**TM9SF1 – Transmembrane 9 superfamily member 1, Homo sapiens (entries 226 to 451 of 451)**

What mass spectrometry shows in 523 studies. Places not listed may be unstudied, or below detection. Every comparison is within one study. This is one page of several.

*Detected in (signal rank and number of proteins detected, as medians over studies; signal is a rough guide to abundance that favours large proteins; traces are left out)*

• CaOV3 cells [rank 2900 of 5000 (1 study)]
• pancreatic stellate cells [rank 2700 of 4200 (1 study)]
• bronchial epithelial cells [rank 2800 of 4600 (2 studies, 2300 to 3400)]
• A673 cells [rank 3200 of 5900 (2 studies, 3000 to 3500)]
• fibroblasts (Homo sapiens with Human betaherpesvirus 5) [rank 3500 of 6900 (1 study)]
• U937 cells [rank 3300 of 6100 (2 studies, 1800 to 4800)]
• SK-MEL-2 cells [rank 3800 of 8000 (1 study)]
• SW620 cells [rank 3500 of 6800 (3 studies, 3400 to 3800)]
• A2780 cells [rank 3700 of 7600 (2 studies, 2800 to 4600)]
• HEK293 cells [rank 3700 of 7600 (18 studies, middle half 2800 to 4900)]
• ovarian tumor [rank 3700 of 7700 (2 studies, 2800 to 4700)]
• HLE-B3 cells [rank 2900 of 4600 (1 study)]
• A431 cells [rank 3800 of 7900 (3 studies, 2800 to 3900)]
• kidney tubulointerstitium [rank 3500 of 6800 (1 study)]
• MV4-11 cells [rank 3900 of 8100 (2 studies, 3500 to 4300)]
• pancreatic cancer cells [rank 3400 of 6300 (3 studies, 1600 to 4200)]
• NIH:OVCAR-3 cells [rank 3000 of 4900 (1 study)]
• skull bone marrow [rank 2900 of 4300 (1 study)]
• skin tumor [rank 3500 of 6500 (1 study)]
• WaGa cells (Homo sapiens with Merkel cell polyomavirus) [rank 2800 of 4000 (1 study)]
• iPSC-derived neurons [rank 3600 of 6900 (3 studies, 2400 to 5700)]
• HPNE cells [rank 3100 of 4900 (1 study)]
• U2OS cells [rank 3600 of 6600 (7 studies, 2000 to 5200)]
• AML blasts [rank 3100 of 5000 (1 study)]
• BE(2)-C cells [rank 3800 of 7400 (1 study)]
• Jurkat cells [rank 3700 of 7000 (2 studies, 3200 to 4300)]
• neural stem cells [rank 4100 of 8400 (2 studies, 3700 to 4400)]
• NCI-H1568 cells [rank 3800 of 7200 (1 study)]
• iPSC-derived cardiac cells [rank 3700 of 6800 (1 study)]
• skin organoid epidermis [rank 3800 of 7100 (1 study)]
• Kasumi-1 cells [rank 3000 of 4500 (1 study)]
• HEK293T cells (Homo sapiens with Severe acute respiratory syndrome coronavirus 2) [rank 3300 of 5200 (1 study)]
• myotubes [rank 3100 of 4800 (1 study)]
• MIA PaCa-2 cells [rank 3400 of 5600 (2 studies, 2700 to 4100)]
• PANC-1 cells [rank 4100 of 8400 (3 studies, 4100 to 5800)]
• HCT-15 cells [rank 3500 of 5900 (2 studies, 3200 to 3700)]
• HCT116 cells [rank 3600 of 6300 (11 studies, middle half 3100 to 4000)]
• induced neurons [rank 3900 of 7600 (3 studies, 2000 to 5200)]
• A549 cells (Homo sapiens with Human adenovirus C serotype 5) [rank 3400 of 5600 (1 study)]
• renal proximal tubular epithelial cells [rank 3900 of 7500 (1 study)]
• synovial membrane [rank 3800 of 7000 (1 study)]
• Ishikawa cells [rank 3400 of 5400 (2 studies, 2100 to 4700)]
• induced pluripotent stem cells [rank 4100 of 7800 (9 studies, middle half 3500 to 4800)]
• H1299 cells [rank 4000 of 7500 (2 studies, 3900 to 4100)]
• T-REx-293 cells [rank 4400 of 8900 (1 study)]
• NCI-H292 cells [rank 3600 of 6000 (1 study)]
• metastatic pancreatic ductal adenocarcinoma tumor [rank 3900 of 7000 (1 study)]
• renal proximal tubular epithelial cells (Homo sapiens with BK polyomavirus) [rank 4100 of 7500 (1 study)]
• iPSC-derived macrophages [rank 3400 of 5300 (3 studies, 2300 to 4900)]
• IGROV1 cells [rank 3400 of 5200 (1 study)]
• AML cells [rank 3800 of 6300 (2 studies, 3500 to 4000)]
• brain [rank 3400 of 5100 (1 study)]
• MFM223 and MDA-MB-231 cells [rank 3900 of 6900 (1 study)]
• A-498 cells [rank 4100 of 7400 (1 study)]
• neural progenitor cells [rank 4100 of 7500 (2 studies, 3800 to 4500)]
• THP-1 cells [rank 3700 of 6100 (5 studies, 1500 to 4700)]
• liver metastasis [rank 4000 of 7000 (1 study)]
• kidney cortex [rank 3800 of 6200 (1 study)]
• GP2d cells [rank 4000 of 6700 (1 study)]
• bronchial epithelial cells (Homo sapiens with Severe acute respiratory syndrome-related coronavirus) [rank 3600 of 5400 (1 study)]
• trophectoderm-like cells [rank 4500 of 8600 (1 study)]
• embryonic stem cells [rank 4400 of 8400 (2 studies, 2700 to 6100)]
• urothelial cells [rank 4200 of 7500 (1 study)]
• OVSAHO cells [rank 3400 of 5000 (1 study)]
• AsPC-1 cells [rank 4000 of 6700 (1 study)]
• cerebral organoids [rank 4200 of 7300 (2 studies, 4100 to 4300)]
• LPS141 cells [rank 4400 of 8200 (1 study)]
• OECM-1 cells [rank 4000 of 6700 (1 study)]
• leukemic stem/progenitor cells [rank 4300 of 7800 (1 study)]
• skin [rank 3600 of 5400 (1 study)]
• bronchial epithelial cells (Homo sapiens with Severe acute respiratory syndrome coronavirus 2) [rank 3600 of 5400 (1 study)]
• peripheral blood leukemia cells [rank 3700 of 5600 (2 studies, 3700 to 3800)]
• SK-N-BE(2) cells [rank 3700 of 5600 (1 study)]
• 1BR3-hTERT cells [rank 4300 of 7400 (1 study)]
• aortic smooth muscle cells [rank 3600 of 5300 (1 study)]
• urothelial cells (Homo sapiens with BK polyomavirus) [rank 4300 of 7500 (1 study)]
• hTERT RPE-1 cells [rank 4400 of 7800 (2 studies, 4100 to 4700)]
• K562 cells [rank 4300 of 7500 (8 studies, middle half 3900 to 4600)]
• LGG275 astrocytoma cells [rank 3700 of 5300 (1 study)]
• cultured breast cell line [rank 4200 of 6900 (1 study)]
• ovarian clear cell carcinoma cells [rank 3900 of 6100 (1 study)]
• LM3 cells [rank 3700 of 5300 (1 study)]
• pluripotent stem cells [rank 3800 of 5600 (1 study)]
• PEO1 cells [rank 4000 of 6300 (1 study)]
• pelvis bone marrow [rank 3800 of 5500 (1 study)]
• iPSC-derived midbrain progenitor cells [rank 4200 of 6700 (1 study)]
• lentoid bodies [rank 4800 of 8700 (1 study)]
• SK-N-BE(2) cells (Homo sapiens with Human alphaherpesvirus 3) [rank 3800 of 5600 (1 study)]
• peripheral blood AML blasts [rank 3800 of 5500 (1 study)]
• colon goblet cells [rank 4200 of 6800 (1 study)]
• Merkel cell carcinoma xenograft tumor (Homo sapiens with Mus musculus) [rank 5300 of 11000 (1 study)]
• mesangial cells [rank 4300 of 6800 (1 study)]
• SH-SY5Y cells [rank 5000 of 9400 (5 studies, 3000 to 6400)]
• fibroblasts (Homo sapiens with Murine respirovirus) [rank 4500 of 7300 (1 study)]
• melanoma [rank 4600 of 7300 (1 study)]
• iPSC-derived neural cells [rank 4900 of 8300 (1 study)]
• mobilized peripheral blood CD34+ cells [rank 4900 of 8300 (1 study)]
• KBM-7 cells [rank 4700 of 7500 (1 study)]
• Hep3B2.1-7 cells [rank 4400 of 6600 (1 study)]
• BLM cells [rank 4800 of 7700 (1 study)]
• HAP1 cells [rank 5100 of 8600 (3 studies, 3300 to 5900)]
• TIG-3 cells [rank 4500 of 6700 (1 study)]
• glioma stem cells [rank 5200 of 8500 (2 studies, 4100 to 6200)]
• transplanted colon organoids [rank 4700 of 6700 (1 study)]
• HFFF2 cells (Homo sapiens with Human betaherpesvirus 5) [rank 4700 of 6800 (1 study)]
• HEK293 Flp-In cells [rank 5500 of 8400 (1 study)]
• OPM-2 cells [rank 5400 of 8100 (1 study)]
• mammary xenograft tumor (Homo sapiens with Mus musculus) [rank 5700 of 8300 (1 study)]

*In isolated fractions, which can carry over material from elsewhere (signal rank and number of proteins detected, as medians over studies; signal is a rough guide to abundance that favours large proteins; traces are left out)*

• Caco-2 cells, extracellular vesicles [rank 160 of 1700 (1 study)]
• A549 cells, early endosomes (Homo sapiens with Influenza A virus) [rank 410 of 7400 (1 study)]
• myeloma plasma cells, cell surface [rank 370 of 2000 (1 study)]
• metastatic melanoma tissue, extracellular vesicles [rank 640 of 6000 (1 study)]
• ARPE-19 cells, early endosomes [rank 450 of 2600 (1 study)]
• ARPE-19 cells, late endosomes [rank 480 of 2400 (1 study)]
• SK-N-AS cells, plasma membrane [rank 740 of 4400 (1 study)]
• A549 cells, late endosomes (Homo sapiens with Influenza A virus) [rank 960 of 7200 (1 study)]
• ARPE-19 cells, extracellular vesicles [rank 490 of 1700 (1 study)]
• glioblastoma cells, mitochondria-associated membranes [rank 1100 of 7500 (1 study)]
• HEK293T cells, REEP5-positive ER membrane vesicles [rank 770 of 3700 (1 study)]
• IMR-5 cells, plasma membrane [rank 860 of 4500 (1 study)]
• NGP cells, plasma membrane [rank 960 of 5500 (1 study)]
• HEK293 cells, mitochondria [rank 1100 of 7000 (2 studies, 860 to 1300)]
• foreskin fibroblasts, nucleus [rank 890 of 4500 (1 study)]
• SK-BR-3 cells, membranes [rank 680 of 2500 (1 study)]
• plasma cells, cell surface [rank 830 of 3500 (1 study)]
• rhabdomyosarcoma cells, membranes [rank 960 of 4500 (1 study)]
• neuroblastoma xenograft, plasma membrane [rank 1100 of 4300 (1 study)]
• NLF cells, plasma membrane [rank 1100 of 4300 (1 study)]
• engineered vascular tissue, soluble extract [rank 1800 of 8100 (1 study)]
• engineered vascular tissue, ECM-enriched extract (guanidine) [rank 1800 of 7800 (1 study)]

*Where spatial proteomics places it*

• Golgi apparatus (UniProt gives lysosome and cytoplasmic vesicle) [U2OS cells, MRC-5 cells, fibroblasts, THP-1 cells]

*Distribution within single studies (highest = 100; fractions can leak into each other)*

• thyroid cancer cells 100, upper aerodigestive tract cancer cell lines 97, biliary tract cancer cell lines 85, prostate cancer cell lines 76, down to haematopoietic and lymphoid cancer cell lines 30
• foreskin fibroblasts 100, embryoid bodies 72, induced pluripotent stem cells 56
• TT cells 100, SU.86.86 cells 97, COR-L24 cells 71, KYSE-270 cells 38
• SK-BR-3 cells membranes 100, PNT2 cells membranes 69, Caco-2 cells membranes 37
• HepG2 cells 100, HuH-1 cells 62, Huh7 cells 40, SNU-387 cells 37, down to HLE cells 13
• MCF7 cells 100, NCI-H2030 cells 54, NCI-H1975 cells 44, SK-MEL-147 cells 37, down to K562 cells 10
• SW1990 cells 100, AsPC-1 cells 43, Panc 10.05 cells 33, PANC-1 cells 32, down to MIA PaCa-2 cells 12
• HepG2 cells 100, HuH-1 cells 63, Huh7 cells 40, SNU-387 cells 36, down to HLE cells 13
• GIN28 cells 100, astrocytes 61, GIN8 cells 46
• KURAMOCHI cells 100, JHOC-5 cells 67, CaOV3 cells 65, NIH:OVCAR-3 cells 58, down to SK-OV-3 cells 31
• NOMO-1 cells 100, MOLM-16 cells 89, K562 cells 41
• fractions of HEK293T cells: REEP5-positive ER membrane vesicles 100, microsomes 36, whole 15
• fractions of MDA-MB-231 cells: motile vesicles 100, large extracellular vesicles 37, blebbisomes 35, small extracellular vesicles 23

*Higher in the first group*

• human 1BR3-hTERT immortalized fibroblasts; 6 Gy irradiation (48 h) vs untreated, in PBRM1 knockout cells: 1.4× (n=2)
• human A549 lung adenocarcinoma cells pre-treated with interferon alpha; RTCB knockout vs non-targeting control, both pre-treated with interferon alpha: quantified only in RTCB KO (n=4)
• human A549 lung adenocarcinoma cells; dexamethasone (1 µM, 48 h) vs untreated: 1.7× (n=4)
• human bone marrow-derived mesenchymal stromal cells expanded in culture; adipogenic differentiation (14 days) vs undifferentiated: 2.7× (n=5)
• human BT-549 breast cancer cells vs human MCF-10A breast epithelial cells; BT-549 triple-negative breast cancer cells vs non-tumorigenic MCF-10A cells: 2.6× (n=9)
• human cerebral organoids derived from stem cells; day 25 vs day 0 of differentiation: 1.4× (n=4)
• human cerebral organoids derived from stem cells; day 43 vs day 0 of differentiation: 1.4× (n=4)
• human cerebral organoids derived from stem cells; day 70 vs day 0 of differentiation: 1.5× (n=4)
• human cerebral organoids derived from stem cells; day 120 vs day 0 of differentiation: 1.5× (n=4)
• human CHLA-10 Ewing sarcoma cells with doxycycline-inducible EWSR1-FLI1 shRNA; doxycycline-induced EWSR1-FLI1 knockdown vs untreated: 1.5× (n=3)
• primary human coronary artery endothelial cells cultured for 7 days; 1% O2 vs 20% O2 for 7 days: 1.7× (n=5)
• cultured human cells (FamB set); Torin plus ATR inhibitor vs Torin alone: 1.5× (n=4)
• cultured human cells; STM METTL3 inhibitor vs DMSO: 1.6× (n=4)
• human neocortex-derived neuroepithelial stem cell cultures; 30 days of differentiation vs undifferentiated stem cells: 2× (n=3)
• human neocortex-derived neuroepithelial stem cell cultures; 60 days of differentiation vs undifferentiated stem cells: 2.8× (n=3)
• human neocortex-derived neuroepithelial stem cell cultures; 90 days of differentiation vs undifferentiated stem cells: 1.9× (n=3)
• human neocortex-derived neuroepithelial stem cell cultures; 120 days of differentiation vs undifferentiated stem cells: 2× (n=2)
• human HEK293 cells; SDHA knockout vs control: 1.6× (n=3)
• human HEK293T cells; cysteine-free medium vs complete medium (24 h): 1.6× (n=4)
• human HFF-1 foreskin fibroblasts; HCMV infection (72 h) vs mock, in wild-type cells: 1.7× (n=4)
• human HFF-1 foreskin fibroblasts; HCMV infection (48 h) vs mock, in ZAP knockout cells: 1.7× (n=4)
• human HL-60 acute myeloid leukemia cells; venetoclax-azacitidine resistant subline vs parental: 1.7× (n=4)
• human HMC3 microglial cells; Torin2 (24 h) vs DMSO: 2.2× (n=3)
• human HT-1080 fibrosarcoma cells; miR-940 overexpression vs control pre-miR transfection: 1.5× (n=4)
• human Huh7.5 hepatoma cells transduced with lentivirus; Zika virus infection vs mock, in empty-vector control cells: 1.7× (n=4)
• human Huh7.5 hepatoma cells transduced with lentivirus; dengue virus 2 infection vs mock, in empty-vector control cells: 1.7× (n=5)
• induced hepatocytes differentiated from human iPSCs in culture vs human induced pluripotent stem cells; induced hepatocytes vs iPSCs, both control: 1.6× (n=5)
• day-12 induced neurons derived from human H9 embryonic stem cells; ATG12 knockout vs wild type: 1.4× (n=3)
• human induced pluripotent stem cells differentiated into keratinocytes in culture; day 17 of differentiation vs day 0: 2.7× (n=5)
• lysosomes isolated by Lyso-IP from human K562 CRISPRi cells (total lysosomal extract); ATP6V1E1 knockdown vs non-targeting control: 1.9× (n=3)
• human K562 chronic myeloid leukemia cells and their imatinib-resistant derivative ImR; imatinib-resistant ImR vs parental K562, both drug-free: 1.4× (n=4)
• liver tissue from patients with hepatocellular carcinoma; hepatocellular carcinoma tumor vs adjacent non-tumor tissue: 2.5× (n=124)
• liver tissue of hepatocellular carcinoma patients; hepatocellular carcinoma tumor vs matched adjacent non-tumor tissue: 1.9× (n=8)
• immune cell-depleted cell pellets (tumor, hepatocyte and stromal cells) from liver tissue of patients with hepatocellular carcinoma; hepatocellular carcinoma tumor vs adjacent non-tumorous liver: 1.9× (n=29)
• human LNCaP prostate cancer cells vs human RWPE-1 benign prostate epithelial cells; LNCaP prostate cancer cells vs benign RWPE-1 cells, both in MEM: 2.4× (n=3)
• human LNCaP cells; compound T (48 h) vs DMSO: 2× (n=3)
• airway cells laser-microdissected from human lung tissue sections; fibrotic uninvolved airways vs non-fibrotic control airways: 1.6× (n=6)
• cytosolic fraction of human MB135 myoblasts with inducible PABPN1 Ala16; doxycycline-induced expanded PABPN1 (Ala16) vs vehicle: 1.5× (n=3)
• human MCF10A cells; TGF-β1 (10 days) vs untreated: 1.6× (n=2)
• human MDA-MB-231 triple-negative breast cancer cells; cisplatin-resistant vs cisplatin-sensitive: 2.5× (n=3)
• human MDA-MB-231 triple-negative breast cancer cells; cisplatin-resistant vs cisplatin-sensitive: 2× (n=3)
• human OMM2.5 uveal melanoma cells expressing Cas9 with a doxycycline-inducible CDS2 sgRNA; doxycycline-induced CDS2 knockout vs DMSO vehicle: 1.6× (n=3)
• PMA-differentiated human THP-1 macrophages vs human THP-1 cells; PMA-differentiated M0 macrophages vs undifferentiated THP-1 monocytes: 2.6× (n=3)
• human naive pluripotent stem cells differentiated in 2D culture toward trophectoderm; 2% DMSO vs N2B27 medium without DMSO: 1.9×

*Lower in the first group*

• human Calu-3 cells; SARS-CoV-2 infection (24 h) vs mock: 1.3× (n=3)
• laser-microdissected epithelial cells from human fallopian tube lesions and high-grade serous carcinoma; STIL vs FOXJ1-negative epithelium: 1.5× (n=8)
• laser-microdissected epithelial cells from human fallopian tube lesions and high-grade serous carcinoma; invasive carcinoma vs FOXJ1-negative epithelium: 1.6× (n=6)
• human HL-60 clone 15 cells; sodium butyrate plus IL-5 (5 days) vs undifferentiated: 2× (n=4)
• human induced pluripotent stem cells 201B7 vs human dermal fibroblasts HDF1388 in culture; iPSC 201B7 vs parental dermal fibroblasts: 3.1× (n=3)
• human induced pluripotent stem cells differentiated into keratinocytes in culture; passage 0 vs day 17 of differentiation: 1.8× (n=5)
• laser-microdissected cells from formalin-fixed prostate tissue of a patient with signet ring cell carcinoma; signet ring carcinoma cells vs non-cancerous epithelial cells: 1.7× (n=3)
• human ReNcell neural stem cells differentiated into neurons; day 18 vs day 0 of neuronal induction, 2D culture: 1.8× (n=2)
• in vitro differentiated human SGBS adipocytes; 10 µM TBBPA vs DMSO (8 days): 2.6× (n=4)
• human SKOV3 ovarian cancer cells; PIK3R2 siRNA vs nonspecific siRNA: 1.6× (n=3)
• human U251 glioblastoma cells under continuous temozolomide treatment; temozolomide for 6 days vs untreated: 2.3× (n=5)
• human U-2 OS osteosarcoma cells; 32 °C vs 37 °C in non-silencing control cells: 1.7× (n=4)
• human U-2 OS osteosarcoma cells; 32 °C vs 37 °C in CPSF6 knockdown cells: 1.6× (n=4)

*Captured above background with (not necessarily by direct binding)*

• anti-FLAG pull-downs from human HaCaT keratinocytes expressing FLAG-tagged dengue virus envelope protein; wild-type envelope pull-down vs control pull-down: 6.6× (n=3)
• anti-FLAG pull-downs from human HaCaT keratinocytes expressing FLAG-tagged dengue virus envelope protein; E273T envelope pull-down vs control pull-down: 9.3× (n=3)
• anti-FLAG pull-downs from human Flp-In T-REx HEK293 cells inducibly expressing V5-FLAG-tagged GCase or empty vector; wild-type GCase pull-down vs empty vector control: 8.5× (n=2)
• anti-FLAG pull-downs from human Flp-In T-REx HEK293 cells inducibly expressing V5-FLAG-tagged GCase or empty vector; E326K GCase pull-down vs empty vector control: 8.7× (n=2)
• anti-FLAG pull-downs from human Flp-In T-REx HEK293 cells inducibly expressing V5-FLAG-tagged GCase or empty vector; L444P GCase pull-down vs empty vector control: 6.7× (n=2)
• Strep-Tactin pull-downs from human HEK293 cells with doxycycline-induced tagged protein expression; SLC12A6 pull-down vs GFP-SH control pull-down: 5.7× (n=2)
• Strep-Tactin pull-downs from human HEK293 Jump-In cells expressing Strep-HA tagged bait; SLC6A8 wild-type pull-down vs GFP alone: quantified only in SLC6A8 WT (n=2)
• StrepTactin pull-downs from doxycycline-induced human HEK 293 cells overexpressing a Strep-HA-tagged bait; SLC4A2 pull-down vs GFP alone: quantified only in SLC4A2 (n=2)
• lysosome immunoprecipitations from human 293T cells expressing tagged TMEM192; TMEM192-3xHA vs TMEM192-2xFLAG IP, in TECPR2 mutant cells: 4.8× (n=4)
• anti-FLAG pull-downs from human HEK293T cells co-expressing PLD3 and FICD; PLD3-FLAG pull-down vs untagged PLD3 control: quantified only in PLD3-FLAG bait (n=3)
• anti-FLAG pull-downs from human Huh7 cells expressing FLAG-tagged dengue virus envelope protein; wild-type envelope pull-down vs control pull-down: 19× (n=3)
• anti-FLAG pull-downs from human Huh7 cells expressing FLAG-tagged dengue virus envelope protein; E273T envelope pull-down vs control pull-down: 22× (n=3)
• anti-FLAG pull-downs from human MDA-MB-231 cells; Flag-UBL3 pull-down vs Flag empty vector: quantified only in Flag-UBL3 (n=3)

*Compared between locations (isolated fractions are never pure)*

• Homo sapiens A549 cells; late vs early endosomes, infected without amphotericin B: 2.7× lower (n=3)
• cortical brain tissue of healthy adult humans; isolated cerebral vessels vs bulk cortical tissue: 9.9× higher (n=4)
• laser-microdissected epithelial cells from human fallopian tube lesions and high-grade serous carcinoma; FOXJ1-positive vs FOXJ1-negative epithelium: 1.7× higher (n=25)
• Homo sapiens; fibroblasts vs iPSCs: 1.7× higher (n=3)
• Homo sapiens foreskin fibroblasts; nuclear vs cytoplasmic fraction, mock-infected: 6.7× higher (n=3)
• human HEK293T cells expressing cleavable epitope-tagged REEP5; microsomes vs cell lysate: 2.2× higher (n=3)
• Homo sapiens; HepG2 cells vs PH5CH hepatocytes: 5.3× higher (n=3)
• Homo sapiens; KURAMOCHI vs OVSAHO cells: 2.2× higher (n=6)
• Homo sapiens; KURAMOCHI vs NIHOVCAR3 cells: 1.7× higher (n=6)
• extracellular vesicles from human MDA-MB-231 breast cancer cells; MoVes vs small EVs: 4.4× higher (n=3)
• Homo sapiens; SCC-25 cells vs HSC-6 cells: 8.2× higher (n=3)
• Homo sapiens trophectoderm stem cells; extracellular vesicles vs whole cell lysate: 2.7× higher (n=6)